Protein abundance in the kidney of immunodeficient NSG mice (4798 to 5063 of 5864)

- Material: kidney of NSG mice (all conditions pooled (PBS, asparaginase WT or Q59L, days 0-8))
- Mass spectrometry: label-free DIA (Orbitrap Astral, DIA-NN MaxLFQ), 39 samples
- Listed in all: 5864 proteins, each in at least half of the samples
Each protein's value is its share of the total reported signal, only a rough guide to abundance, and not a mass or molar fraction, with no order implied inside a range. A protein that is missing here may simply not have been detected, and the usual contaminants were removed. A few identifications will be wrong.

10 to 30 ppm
{"symbol": "Abcd4", "protein": "Lysosomal cobalamin transporter ABCD4"}
{"symbol": "Abhd4", "protein": "(Lyso)-N-acylphosphatidylethanolamine lipase"}
{"symbol": "Accs", "protein": "1-aminocyclopropane-1-carboxylate synthase-like protein 1"}
{"symbol": "Acsl5", "protein": "Long-chain-fatty-acid--CoA ligase 5"}
{"symbol": "Aimp2", "protein": "Aminoacyl tRNA synthase complex-interacting multifunctional protein 2"}
{"symbol": "Ampd3", "protein": "AMP deaminase 3"}
{"symbol": "Anapc2", "protein": "Anaphase-promoting complex subunit 2"}
{"symbol": "Arhgef40", "protein": "Rho guanine nucleotide exchange factor 40"}
{"symbol": "Aspg", "protein": "60 kDa lysophospholipase"}
{"symbol": "Atg9a", "protein": "Autophagy-related protein 9A"}
{"symbol": "Atxn1", "protein": "Ataxin-1"}
{"symbol": "Babam2", "protein": "BRISC and BRCA1-A complex member 2"}
{"symbol": "Bcor", "protein": "BCL-6 corepressor"}
{"symbol": "Bltp1", "protein": "Bridge-like lipid transfer protein family member 1"}
{"symbol": "Bst2", "protein": "Bone marrow stromal antigen 2"}
{"symbol": "Bysl", "protein": "Bystin"}
{"symbol": "C1s1", "protein": "Complement C1s-1 subcomponent"}
{"symbol": "Camk2g", "protein": "Calcium/calmodulin-dependent protein kinase type II subunit gamma"}
{"symbol": "Camsap2", "protein": "Calmodulin-regulated spectrin-associated protein 2"}
{"symbol": "Capg", "protein": "Macrophage-capping protein"}
{"symbol": "Cd93", "protein": "Complement component C1q receptor"}
{"symbol": "Cdk13", "protein": "Cyclin-dependent kinase 13"}
{"symbol": "Cds1", "protein": "Phosphatidate cytidylyltransferase 1"}
{"symbol": "Cemip2", "protein": "Cell surface hyaluronidase"}
{"symbol": "Cep170", "protein": "Centrosomal protein of 170 kDa"}
{"symbol": "Ciz1", "protein": "CDKN1A interacting zinc finger protein 1"}
{"symbol": "Cnot10", "protein": "CCR4-NOT transcription complex subunit 10"}
{"symbol": "Col6a6", "protein": "Collagen alpha-6(VI) chain"}
{"symbol": "Commd6", "protein": "COMM domain-containing protein 6"}
{"symbol": "Coq10a", "protein": "Coenzyme Q-binding protein COQ10 homolog B, mitochondrial"}
{"symbol": "Coro2a", "protein": "Coronin-2A"}
{"symbol": "Cryab", "protein": "Alpha-crystallin B chain"}
{"symbol": "Cwf19l1", "protein": "CWF19-like protein 1"}
{"symbol": "D3Ertd751e", "protein": "UPF0462 protein C4orf33 homolog"}
{"symbol": "Dapk1", "protein": "Death-associated protein kinase 1"}
{"symbol": "Dchs1", "protein": "Protocadherin-16"}
{"symbol": "Ddx27", "protein": "Probable ATP-dependent RNA helicase DDX27"}
{"symbol": "Dgkz", "protein": "Diacylglycerol kinase zeta"}
{"symbol": "Dnase2", "protein": "Deoxyribonuclease-2-alpha"}
{"symbol": "Dvl1", "protein": "Segment polarity protein dishevelled homolog DVL-1"}
{"symbol": "Ebna1bp2", "protein": "Probable rRNA-processing protein EBP2"}
{"symbol": "Ebp", "protein": "3-beta-hydroxysteroid-Delta(8),Delta(7)-isomerase"}
{"symbol": "Eif4e2", "protein": "Eukaryotic translation initiation factor 4E type 2"}
{"symbol": "Emc3", "protein": "ER membrane protein complex subunit 3"}
{"symbol": "Eps8l1", "protein": "Epidermal growth factor receptor kinase substrate 8-like protein 1"}
{"symbol": "Ess2", "protein": "Splicing factor ESS-2 homolog"}
{"symbol": "Evl", "protein": "Ena/VASP-like protein"}
{"symbol": "F8a1", "protein": "40-kDa huntingtin-associated protein"}
{"symbol": "Fastkd2", "protein": "FAST kinase domain-containing protein 2, mitochondrial"}
{"symbol": "Ferry3", "protein": "FERRY endosomal RAB5 effector complex subunit 3"}
{"symbol": "Fgd5", "protein": "FYVE, RhoGEF and PH domain-containing protein 5"}
{"symbol": "Fhod3", "protein": "FH1/FH2 domain-containing protein 3"}
{"symbol": "Fkbp11", "protein": "Peptidyl-prolyl cis-trans isomerase FKBP11"}
{"symbol": "Fndc3a", "protein": "Fibronectin type-III domain-containing protein 3A"}
{"symbol": "Fryl", "protein": "FRY like transcription coactivator"}
{"symbol": "Garem1", "protein": "GRB2-associated and regulator of MAPK protein"}
{"symbol": "Garre1", "protein": "Granule associated Rac and RHOG effector 1"}
{"symbol": "Gga3", "protein": "ADP-ribosylation factor-binding protein GGA3"}
{"symbol": "Grwd1", "protein": "Glutamate-rich WD repeat-containing protein 1"}
{"symbol": "Gtf3c5", "protein": "General transcription factor 3C polypeptide 5"}
{"symbol": "Gtpbp3", "protein": "5-taurinomethyluridine-[tRNA] synthase subunit GTPB3, mitochondrial"}
{"symbol": "Heatr5a", "protein": "HEAT repeat-containing protein 5A"}
{"symbol": "Hmbox1", "protein": "Homeobox-containing protein 1"}
{"symbol": "Impact", "protein": "Protein IMPACT"}
{"symbol": "Inpp5k", "protein": "Inositol polyphosphate 5-phosphatase K"}
{"symbol": "Ints3", "protein": "Integrator complex subunit 3"}
{"symbol": "Jmy", "protein": "Junction-mediating and -regulatory protein"}
{"symbol": "Kiaa1671", "protein": "Uncharacterized protein KIAA1671"}
{"symbol": "Las1l", "protein": "Ribosomal biogenesis protein LAS1L"}
{"symbol": "Lemd2", "protein": "LEM domain-containing protein 2"}
{"symbol": "Llgl1", "protein": "Lethal(2) giant larvae protein homolog 1"}
{"symbol": "Lpgat1", "protein": "Acyl-CoA:lysophosphatidylglycerol acyltransferase 1"}
{"symbol": "Lss", "protein": "Lanosterol synthase"}
{"symbol": "Ltv1", "protein": "Protein LTV1 homolog"}
{"symbol": "Lyrm1", "protein": "LYR motif-containing protein 1"}
{"symbol": "Maco1", "protein": "Macoilin"}
{"symbol": "Maea", "protein": "E3 ubiquitin-protein transferase MAEA"}
{"symbol": "Map1b", "protein": "Microtubule-associated protein 1B"}
{"symbol": "Map3k4", "protein": "Mitogen-activated protein kinase kinase kinase 4"}
{"symbol": "Mapda", "protein": "N6-Methyl-AMP deaminase"}
{"symbol": "Mdn1", "protein": "Midasin"}
{"symbol": "Meaf6", "protein": "Chromatin modification-related protein MEAF6"}
{"symbol": "Med4", "protein": "Mediator of RNA polymerase II transcription subunit 4"}
{"symbol": "Micall1", "protein": "MICAL-like protein 1"}
{"symbol": "Mlf2", "protein": "Myeloid leukemia factor 2"}
{"symbol": "Mlx", "protein": "Max-like protein X"}
{"symbol": "Mphosph6", "protein": "M-phase phosphoprotein 6"}
{"symbol": "Naaa", "protein": "N-acylethanolamine-hydrolyzing acid amidase"}
{"symbol": "Nanp", "protein": "N-acylneuraminate-9-phosphatase"}
{"symbol": "Noa1", "protein": "Nitric oxide-associated protein 1"}
{"symbol": "Orm2", "protein": "Alpha-1-acid glycoprotein 2"}
{"symbol": "Osbpl10", "protein": "Oxysterol-binding protein-related protein 10"}
{"symbol": "Pabir1", "protein": "P2R1A-PPP2R2A-interacting phosphatase regulator 1"}
{"symbol": "Pak3", "protein": "Serine/threonine-protein kinase PAK 3"}
{"symbol": "Parvb", "protein": "Beta-parvin"}
{"symbol": "Peak1", "protein": "Inactive tyrosine-protein kinase PEAK1"}
{"symbol": "Pggt1b", "protein": "Geranylgeranyl transferase type-1 subunit beta"}
{"symbol": "Phf2", "protein": "Lysine-specific demethylase PHF2"}
{"symbol": "Pik3r4", "protein": "Phosphoinositide 3-kinase regulatory subunit 4"}
{"symbol": "Pip4k2b", "protein": "Phosphatidylinositol 5-phosphate 4-kinase type-2 beta"}
{"symbol": "Pisd", "protein": "Phosphatidylserine decarboxylase proenzyme, mitochondrial"}
{"symbol": "Pkia", "protein": "cAMP-dependent protein kinase inhibitor alpha"}
{"symbol": "Plekha2", "protein": "Pleckstrin homology domain-containing family A member 2"}
{"symbol": "Plekhg5", "protein": "Pleckstrin homology domain-containing family G member 5"}
{"symbol": "Plxnd1", "protein": "Plexin-D1"}
{"symbol": "Pop1", "protein": "Processing of 1, ribonuclease P/MRP family, (S. cerevisiae)"}
{"symbol": "Ppil4", "protein": "Peptidyl-prolyl cis-trans isomerase-like 4"}
{"symbol": "Ppp1r37", "protein": "Protein phosphatase 1 regulatory subunit 37"}
{"symbol": "Prap1", "protein": "Proline-rich acidic protein 1"}
{"symbol": "Prpf38a", "protein": "Pre-mRNA-splicing factor 38A"}
{"symbol": "Prr3", "protein": "Proline-rich protein 3"}
{"symbol": "Pum3", "protein": "Pumilio homolog 3"}
{"symbol": "Pus7", "protein": "Pseudouridylate synthase 7 homolog"}
{"symbol": "Pxdn", "protein": "Peroxidasin homolog"}
{"symbol": "Rab6b", "protein": "Ras-related protein Rab-6B"}
{"symbol": "Rad50", "protein": "DNA repair protein RAD50"}
{"symbol": "Ralgapa1", "protein": "Ral GTPase-activating protein subunit alpha-1"}
{"symbol": "Ranbp10", "protein": "Ran-binding protein 10"}
{"symbol": "Rap2c", "protein": "Ras-related protein Rap-2c"}
{"symbol": "Rbck1", "protein": "RanBP-type and C3HC4-type zinc finger-containing protein 1"}
{"symbol": "Recql", "protein": "ATP-dependent DNA helicase Q1"}
{"symbol": "Ric8a", "protein": "Chaperone Ric-8A"}
{"symbol": "Riox2", "protein": "Ribosomal oxygenase 2"}
{"symbol": "Rnf123", "protein": "E3 ubiquitin-protein ligase RNF123"}
{"symbol": "Rsf1", "protein": "Remodeling and spacing factor 1"}
{"symbol": "Samd4b", "protein": "Protein Smaug homolog 2"}
{"symbol": "Secisbp2l", "protein": "Selenocysteine insertion sequence-binding protein 2-like"}
{"symbol": "Selenos", "protein": "Selenoprotein S"}
{"symbol": "Sh3tc1", "protein": "SH3 domain and tetratricopeptide repeats 1"}
{"symbol": "Slc12a5", "protein": "Solute carrier family 12 member 5"}
{"symbol": "Slc25a24", "protein": "Mitochondrial adenyl nucleotide antiporter SLC25A24"}
{"symbol": "Slc27a1", "protein": "Long-chain fatty acid transport protein 1"}
{"symbol": "Slc29a3", "protein": "Equilibrative nucleoside transporter 3"}
{"symbol": "Slc30a7", "protein": "Zinc transporter 7"}
{"symbol": "Slc35d1", "protein": "Nucleotide sugar transporter SLC35D1"}
{"symbol": "Slu7", "protein": "Pre-mRNA-splicing factor SLU7"}
{"symbol": "Smarcad1", "protein": "SWI/SNF-related matrix-associated actin-dependent regulator of chromatin subfamily A containing DEAD/H box 1"}
{"symbol": "Smchd1", "protein": "Structural maintenance of chromosomes flexible hinge domain-containing protein 1"}
{"symbol": "Smug1", "protein": "Single-strand selective monofunctional uracil DNA glycosylase"}
{"symbol": "Sorl1", "protein": "Sortilin-related receptor"}
{"symbol": "Spast", "protein": "Spastin"}
{"symbol": "Stab1", "protein": "Stabilin-1"}
{"symbol": "Stat6", "protein": "Signal transducer and transcription activator 6"}
{"symbol": "Stim2", "protein": "Stromal interaction molecule 2"}
{"symbol": "Strip1", "protein": "Striatin-interacting protein 1"}
{"symbol": "Stxbp5", "protein": "Syntaxin-binding protein 5"}
{"symbol": "Stxbp6", "protein": "Syntaxin-binding protein 6"}
{"symbol": "Sun2", "protein": "SUN domain-containing protein 2"}
{"symbol": "Surf1", "protein": "Surfeit locus protein 1"}
{"symbol": "Sympk", "protein": "Symplekin"}
{"symbol": "Tcirg1", "protein": "V-type proton ATPase subunit a"}
{"symbol": "Terf2ip", "protein": "Telomeric repeat-binding factor 2-interacting protein 1"}
{"symbol": "Thyn1", "protein": "Thymocyte nuclear protein 1"}
{"symbol": "Timm29", "protein": "Mitochondrial import inner membrane translocase subunit Tim29"}
{"symbol": "Tjp3", "protein": "Tight junction protein ZO-3"}
{"symbol": "Tmem41b", "protein": "Transmembrane protein 41B"}
{"symbol": "Tmem87a", "protein": "Transmembrane protein 87A"}
{"symbol": "Tmem9", "protein": "Proton-transporting V-type ATPase complex assembly regulator TMEM9"}
{"symbol": "Toe1", "protein": "Target of EGR1 protein 1"}
{"symbol": "Tp53bp2", "protein": "Apoptosis-stimulating of p53 protein 2"}
{"symbol": "Tppp", "protein": "Tubulin polymerization-promoting protein"}
{"symbol": "Tprg1l", "protein": "Tumor protein p63-regulated gene 1-like protein"}
{"symbol": "Tut7", "protein": "Terminal uridylyltransferase 7"}
{"symbol": "Ube2g1", "protein": "Ubiquitin-conjugating enzyme E2 G1"}
{"symbol": "Ube2g2", "protein": "Ubiquitin-conjugating enzyme E2 G2"}
{"symbol": "Upf2", "protein": "Regulator of nonsense transcripts 2"}
{"symbol": "Upf3b", "protein": "UPF3 regulator of nonsense transcripts homolog B (yeast)"}
{"symbol": "Usp16", "protein": "Ubiquitin carboxyl-terminal hydrolase 16"}
{"symbol": "Usp3", "protein": "Ubiquitin carboxyl-terminal hydrolase 3"}
{"symbol": "Uxs1", "protein": "UDP-glucuronic acid decarboxylase 1"}
{"symbol": "Vma22", "protein": "Vacuolar ATPase assembly protein VMA22"}
{"symbol": "Vwf", "protein": "von Willebrand factor"}
{"symbol": "Wapl", "protein": "Wings apart-like protein homolog"}
{"symbol": "Wdr18", "protein": "WD repeat-containing protein 18"}
{"symbol": "Wipf1", "protein": "WAS/WASL-interacting protein family member 1"}
{"symbol": "Xpnpep2", "protein": "Xaa-Pro aminopeptidase 2"}
{"symbol": "Yipf6", "protein": "Protein YIPF6"}
{"symbol": "Zbp1", "protein": "Z-DNA-binding protein 1"}
{"symbol": "Zmynd11", "protein": "Zinc finger MYND domain-containing protein 11"}

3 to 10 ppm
{"gene": "Abcd1", "protein": "ATP-binding cassette sub-family D member 1"}
{"gene": "Aff4", "protein": "AF4/FMR2 family member 4"}
{"gene": "Ankrd28", "protein": "Serine/threonine-protein phosphatase 6 regulatory ankyrin repeat subunit A"}
{"gene": "Ankrd46", "protein": "Ankyrin repeat domain-containing protein 46"}
{"gene": "Arhgef10l", "protein": "Rho guanine nucleotide exchange factor 10-like protein"}
{"gene": "Asap2", "protein": "Arf-GAP with SH3 domain, ANK repeat and PH domain-containing protein 2"}
{"gene": "Atg2b", "protein": "Autophagy-related protein 2 homolog B"}
{"gene": "Azi2", "protein": "5-azacytidine-induced protein 2"}
{"gene": "Brd8", "protein": "Bromodomain-containing protein 8"}
{"gene": "Casp7", "protein": "Caspase-7"}
{"gene": "Cbl", "protein": "E3 ubiquitin-protein ligase CBL"}
{"gene": "Ccdc117", "protein": "Coiled-coil domain-containing protein 117"}
{"gene": "Cdc123", "protein": "Translation initiation factor eIF2 assembly protein"}
{"gene": "Cdc40", "protein": "Pre-mRNA-processing factor 17"}
{"gene": "Cep135", "protein": "Centrosomal protein of 135 kDa"}
{"gene": "Cln5", "protein": "Bis(monoacylglycero)phosphate synthase CLN5"}
{"gene": "Cwc27", "protein": "Spliceosome-associated protein CWC27 homolog"}
{"gene": "Cyld", "protein": "Ubiquitin carboxyl-terminal hydrolase CYLD"}
{"gene": "Dcaf7", "protein": "DDB1- and CUL4-associated factor 7"}
{"gene": "Ddx50", "protein": "ATP-dependent RNA helicase DDX50"}
{"gene": "Dhrsx", "protein": "Polyprenol dehydrogenase"}
{"gene": "Dnajc28", "protein": "DnaJ homolog subfamily C member 28"}
{"gene": "Dnajc30", "protein": "DnaJ homolog subfamily C member 30, mitochondrial"}
{"gene": "Dpf2", "protein": "Zinc finger protein ubi-d4"}
{"gene": "Dtnb", "protein": "Dystrobrevin beta"}
{"gene": "Dus2", "protein": "tRNA-dihydrouridine(20) synthase [NAD(P)+]-like"}
{"gene": "Fblim1", "protein": "Filamin-binding LIM protein 1"}
{"gene": "Fbxo40", "protein": "F-box only protein 40"}
{"gene": "Fhip2a", "protein": "FHF complex subunit HOOK interacting protein 2A"}
{"gene": "Galnt14", "protein": "Polypeptide N-acetylgalactosaminyltransferase 14"}
{"gene": "Gdpgp1", "protein": "GDP-D-glucose phosphorylase 1"}
{"gene": "Gprin3", "protein": "G protein-regulated inducer of neurite outgrowth 3"}
{"gene": "Helb", "protein": "DNA helicase B"}
{"gene": "Heph", "protein": "Hephaestin"}
{"gene": "Herc2", "protein": "E3 ubiquitin-protein ligase HERC2"}
{"gene": "Kif13a", "protein": "Kinesin-like protein KIF13A"}
{"gene": "Kifbp", "protein": "KIF-binding protein"}
{"gene": "Lipt1", "protein": "Lipoyl amidotransferase LIPT1, mitochondrial"}
{"gene": "Mars2", "protein": "Methionine--tRNA ligase, mitochondrial"}
{"gene": "Max", "protein": "Protein max"}
{"gene": "Mettl13", "protein": "eEF1A lysine and N-terminal methyltransferase"}
{"gene": "Miga2", "protein": "Mitoguardin 2"}
{"gene": "Mthfr", "protein": "Methylenetetrahydrofolate reductase (NADPH)"}
{"gene": "Mtrr", "protein": "Methionine synthase reductase"}
{"gene": "Notch2", "protein": "Neurogenic locus notch homolog protein 2"}
{"gene": "Nrip2", "protein": "Nuclear receptor-interacting protein 2"}
{"gene": "Nup160", "protein": "Nuclear pore complex protein Nup160"}
{"gene": "Nup188", "protein": "Nucleoporin NUP188"}
{"gene": "Osbp2", "protein": "Oxysterol-binding protein 2"}
{"gene": "Pak1ip1", "protein": "p21-activated protein kinase-interacting protein 1"}
{"gene": "Parp12", "protein": "Protein mono-ADP-ribosyltransferase PARP12"}
{"gene": "Pdcl", "protein": "Phosducin-like protein"}
{"gene": "Pja1", "protein": "E3 ubiquitin-protein ligase Praja-1"}
{"gene": "Pla2g6", "protein": "85/88 kDa calcium-independent phospholipase A2"}
{"gene": "Plcl1", "protein": "Inactive phospholipase C-like protein 1"}
{"gene": "Plod2", "protein": "Procollagen-lysine,2-oxoglutarate 5-dioxygenase 2"}
{"gene": "Prorp", "protein": "Mitochondrial ribonuclease P catalytic subunit"}
{"gene": "Psen1", "protein": "Presenilin-1"}
{"gene": "Q9CWU4", "protein": "UPF0690 protein C1orf52 homolog"}
{"gene": "Rbfa", "protein": "Putative ribosome-binding factor A, mitochondrial"}
{"gene": "Rc3h1", "protein": "Roquin-1"}
{"gene": "Rhbdf1", "protein": "Inactive rhomboid protein 1"}
{"gene": "Rnf31", "protein": "E3 ubiquitin-protein ligase RNF31"}
{"gene": "Robo2", "protein": "Roundabout homolog 2"}
{"gene": "S100a4", "protein": "Protein S100-A4"}
{"gene": "Saa4", "protein": "Serum amyloid A-4 protein"}
{"gene": "Scamp5", "protein": "Secretory carrier-associated membrane protein 5"}
{"gene": "Slc17a1", "protein": "Sodium-dependent phosphate transport protein 1"}
{"gene": "Ston1", "protein": "Stonin-1"}
{"gene": "Szrd1", "protein": "SUZ RNA-binding domain-containing"}
{"gene": "Tesc", "protein": "Calcineurin B homologous protein 3"}
{"gene": "Tfcp2l1", "protein": "Transcription factor CP2-like protein 1"}
{"gene": "Thap11", "protein": "THAP domain-containing protein 11"}
{"gene": "Thoc3", "protein": "THO complex subunit 3"}
{"gene": "Tmed1", "protein": "Transmembrane emp24 domain-containing protein 1"}
{"gene": "Tmed8", "protein": "Protein TMED8"}
{"gene": "Tmem205", "protein": "Transmembrane protein 205"}
{"gene": "Tnpo2", "protein": "Transportin-2"}
{"gene": "Tomm40l", "protein": "Mitochondrial import receptor subunit TOM40B"}
{"gene": "Trak2", "protein": "Trafficking protein, kinesin binding 2"}
{"gene": "Trmt2a", "protein": "tRNA (uracil-5-)-methyltransferase homolog A"}
{"gene": "Ttc9c", "protein": "Tetratricopeptide repeat protein 9C"}
{"gene": "Ubac2", "protein": "Ubiquitin-associated domain-containing protein 2"}
{"gene": "Ube2a", "protein": "Ubiquitin-conjugating enzyme E2 A"}
{"gene": "Ubr7", "protein": "Putative E3 ubiquitin-protein ligase UBR7"}
{"gene": "Zfand2b", "protein": "AN1-type zinc finger protein 2B"}
{"gene": "Zmiz2", "protein": "Zinc finger MIZ domain-containing protein 2"}